Title: pcm (Protein-L-isoaspartate O-methyltransferase) in Helicobacter pylori

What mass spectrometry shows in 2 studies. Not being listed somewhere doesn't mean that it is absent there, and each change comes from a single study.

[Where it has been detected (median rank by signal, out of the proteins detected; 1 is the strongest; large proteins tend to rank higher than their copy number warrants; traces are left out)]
  cultured cells: no. 810 of 1900 (2 studies, 660 to 970)

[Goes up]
  shaving supernatant of live Helicobacter pylori strain J99 cells; trypsin shaving vs no trypsin, 10 min, unfixed cells: 3.5x (n=4)
  shaving supernatant of live Helicobacter pylori strain J99 cells; trypsin shaving vs no trypsin, 20 min, unfixed cells: 3.6x (n=4)
  shaving supernatant of live Helicobacter pylori strain J99 cells; trypsin shaving vs no trypsin, 30 min, PFA-fixed cells: 2.4x (n=4)